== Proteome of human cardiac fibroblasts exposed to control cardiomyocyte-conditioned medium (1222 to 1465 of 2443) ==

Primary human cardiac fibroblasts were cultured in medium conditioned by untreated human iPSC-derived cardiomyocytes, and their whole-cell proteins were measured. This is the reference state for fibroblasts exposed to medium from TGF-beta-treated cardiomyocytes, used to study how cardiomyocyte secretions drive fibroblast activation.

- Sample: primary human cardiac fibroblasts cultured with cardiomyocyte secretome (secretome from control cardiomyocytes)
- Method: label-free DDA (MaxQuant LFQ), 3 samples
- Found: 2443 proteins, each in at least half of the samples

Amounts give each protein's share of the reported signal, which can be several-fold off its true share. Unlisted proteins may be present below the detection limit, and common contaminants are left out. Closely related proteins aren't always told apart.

Gene	Amount (ppm)	Seen in
SKIC3	64	3/3
ANXA3	64	3/3
IGF2BP2	64	3/3
RCN2	64	3/3
DNAJA1	64	3/3
HADH	64	3/3
SNX2	64	3/3
EPHA2	64	3/3
CYB5R1	64	3/3
FLII	64	3/3
RCC1	64	3/3
GSDME	63	3/3
SUPT16H	63	3/3
TIGAR	63	3/3
SCAMP3	63	3/3
PACSIN2	63	3/3
ADPGK	63	3/3
GALK1	63	3/3
VTA1	62	3/3
PFN2	62	2/3
MAP7D1	62	3/3
RAB5B	62	3/3
MTAP	62	3/3
NDUFS3	62	3/3
MAN2A1	62	3/3
SACM1L	62	3/3
DKC1	62	3/3
CRYZ	62	3/3
DUSP3	61	3/3
PIN1	61	3/3
SDHB	61	3/3
FDXR	61	3/3
RANBP2	61	3/3
PPIC	61	3/3
FAHD1	61	3/3
SNX9	61	3/3
RTCA	61	3/3
NUMA1	61	3/3
S100A16	61	3/3
KPNA4	61	3/3
ZMPSTE24	61	3/3
AEBP1	60	3/3
SEC63	60	3/3
DAB2	60	3/3
IDH3A	60	3/3
TRIM25	60	3/3
SMAP	60	3/3
SCYL1	60	3/3
PAWR	60	3/3
NT5DC2	60	3/3
CTSL	60	3/3
MYLK	59	3/3
YIF1B	59	3/3
SF3A3	59	3/3
PTGS1	59	3/3
LEMD2	59	3/3
VPS13C	59	3/3
FTL	59	3/3
NEK7	59	3/3
NAA10	59	3/3
AP1G1	58	3/3
TAX1BP3	58	3/3
P3H4	58	3/3
COL3A1	58	3/3
UFD1	58	3/3
SORBS3	57	3/3
PPP5C	57	3/3
YIPF5	57	3/3
MAGOHB	57	3/3
SCCPDH	57	3/3
CNP	57	3/3
STAT2	57	3/3
DDRGK1	57	3/3
PDCD4	57	3/3
GMPPB	57	3/3
CIRBP	56	3/3
WASHC2A	56	3/3
USP7	56	3/3
RAB34	56	3/3
TRIP10	56	3/3
CARM1	56	3/3
DNAJC10	56	3/3
SUMF2	56	3/3
IDE	56	3/3
PSME1	55	3/3
SDF4	55	3/3
ESYT2	55	3/3
PPP1R18	55	3/3
COPS3	55	3/3
NPLOC4	55	3/3
VWA5A	55	3/3
FBLIM1	55	3/3
XRN2	55	3/3
AGFG1	54	3/3
CPOX	54	3/3
PTGES2	54	3/3
CNTNAP1	54	3/3
FKBP7	54	3/3
RAB32	54	3/3
RIC8A	54	3/3
DAD1	54	3/3
ARFGAP1	54	3/3
PAPSS1	54	3/3
GGH	54	3/3
PLD3	53	3/3
SF1	53	3/3
ATXN2L	53	3/3
SCAMP1	53	3/3
AIMP2	53	3/3
DLAT	53	3/3
GYS1	53	3/3
CFL2	53	2/3
BLVRB	53	3/3
PLXNB2	52	3/3
HACD3	52	3/3
PGLS	52	3/3
ARSB	52	3/3
RHOG	52	3/3
SARNP	52	3/3
PMPCB	52	3/3
U2AF1/U2AF1L4	52	3/3
RAB18	52	3/3
ATP6V0C	51	3/3
UNC45A	51	3/3
GSTM2	51	3/3
FABP5	51	3/3
TXLNA	51	3/3
GOLGA3	51	3/3
UQCRB	51	3/3
ERAP1	51	3/3
DST	51	3/3
MRPL13	50	2/3
CZIB	50	3/3
SKIC2	50	3/3
PGM2	50	3/3
BPNT1	50	3/3
LUC7L2	50	3/3
API5	50	3/3
ATP6V1H	50	3/3
TRIOBP	50	3/3
GALE	50	3/3
SAE1	50	3/3
NDUFB9	50	3/3
WDFY1	49	3/3
AK3	49	3/3
PABPN1	49	3/3
NSDHL	49	3/3
RAB3GAP1	49	3/3
ACP1	49	3/3
HLA-B	49	3/3
SEC61A1	49	3/3
CUL2	49	3/3
ATP5PD	49	3/3
POR	49	3/3
TBL2	49	3/3
ADA	49	3/3
SLIRP	49	3/3
CUL3	49	3/3
GNG12	49	2/3
PRPS1	48	3/3
PTRH2	48	3/3
PPIL1	48	3/3
SERPINB1	48	3/3
PTPN11	48	3/3
PDCD10	48	3/3
CRYAB	48	3/3
PDLIM3	48	3/3
PTGIS	48	3/3
CHORDC1	48	3/3
SAMM50	48	3/3
TIMM44	48	3/3
CTHRC1	48	3/3
MBNL1	47	3/3
MAT2B	47	3/3
GMFB	47	3/3
NCSTN	47	3/3
RCC2	47	3/3
UBA3	47	3/3
CCDC124	47	3/3
ANKFY1	47	3/3
THBS2	47	2/3
RAB23	47	3/3
CUL4B	47	3/3
FAM98A	47	3/3
ITGA3	47	3/3
UBE2M	47	3/3
SH3PXD2B	47	3/3
PRMT5	47	3/3
KPNA6	46	3/3
PDAP1	46	3/3
UQCRFS1/UQCRFS1P1	46	3/3
CBR3	46	3/3
SLC2A1	46	3/3
ARHGAP18	46	3/3
SDF2	46	3/3
DCTN2	46	3/3
SLC12A4	46	3/3
OXSR1	46	3/3
GOLGA2	46	3/3
ACP2	45	3/3
ABHD14B	45	3/3
FAM162A	45	3/3
RBM39	45	3/3
RNPS1	45	3/3
VAPB	45	3/3
SRRT	45	3/3
ASL	45	3/3
ADAR	45	3/3
PTPA	45	3/3
CYC1	45	3/3
OSBP	44	3/3
CEP170	44	3/3
BIN1	44	3/3
IPO9	44	3/3
REEP5	44	2/3
FADS2	44	3/3
SPAG9	44	3/3
LSM2	44	3/3
DPP9	44	3/3
GOLIM4	43	3/3
DGKA	43	3/3
POFUT2	43	3/3
CD9	43	3/3
TIAL1	43	3/3
NECAP2	43	3/3
CDC42BPB	43	3/3
PCYT1A	43	3/3
EXOC4	43	3/3
AHCYL1	43	3/3
ECHDC1	43	3/3
OSTF1	43	3/3
HTRA1	43	3/3
ABI1	43	3/3
COPS7A	43	3/3
HPRT1	43	3/3
EFEMP1	42	3/3
EEF1E1	42	3/3
BCAT1	42	3/3
QDPR	42	3/3
HIBCH	42	3/3
FIS1	42	3/3
RDH11	42	3/3
EIF3K	42	3/3
DIAPH1	42	3/3